== ubiquitin thioesterase OTUB1 (NP_001155875.1) in Sus scrofa ==

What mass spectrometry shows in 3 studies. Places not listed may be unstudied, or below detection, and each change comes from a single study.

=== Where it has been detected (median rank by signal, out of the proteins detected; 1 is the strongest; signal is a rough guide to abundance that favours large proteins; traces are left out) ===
- muscle satellite cells | rank 560 of 2700 (1 study)
- heart | rank 800 of 1700 (1 study)
- skeletal muscle | rank 970 of 1800 (2 studies, 960 to 990)
- skeletal muscle (thigh) | rank 1100 of 1700 (1 study)
- skeletal muscle (upper arm) | rank 1100 of 1600 (1 study)